**Oryctolagus cuniculus PDIA3 (Protein disulfide-isomerase)**

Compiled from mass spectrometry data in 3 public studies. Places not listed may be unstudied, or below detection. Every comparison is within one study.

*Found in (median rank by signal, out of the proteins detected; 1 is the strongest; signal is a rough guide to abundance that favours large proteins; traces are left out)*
heart left ventricle; #140 of 4300 (1 study)
seminal plasma; #92 of 460 (1 study)
liver; #300 of 1100 (1 study)
liver (Oryctolagus cuniculus with Rabbit haemorrhagic disease virus); #460 of 1200 (1 study)